## V5GNQ9 (Putative ml domain-containing protein) in Ixodes ricinus

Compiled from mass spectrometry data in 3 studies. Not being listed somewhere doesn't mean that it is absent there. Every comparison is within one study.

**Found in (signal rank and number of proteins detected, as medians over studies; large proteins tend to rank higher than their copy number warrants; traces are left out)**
midgut: #300 of 820 (3 studies, 43 to 440)

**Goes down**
two days of feeding vs unfed, in midgut of Ixodes ricinus nymphs: quantified only in unfed (n=3)
fully fed vs unfed, in midgut of Ixodes ricinus nymphs: quantified only in unfed (n=3)
3 days of feeding vs unfed, in midgut of adult female Ixodes ricinus ticks: 2.9× (n=3)
4 days after detachment vs unfed, in midgut of adult female Ixodes ricinus ticks: 2.3× (n=3)
11 days after detachment vs unfed, in midgut of adult female Ixodes ricinus ticks: quantified only in Unfed (n=3)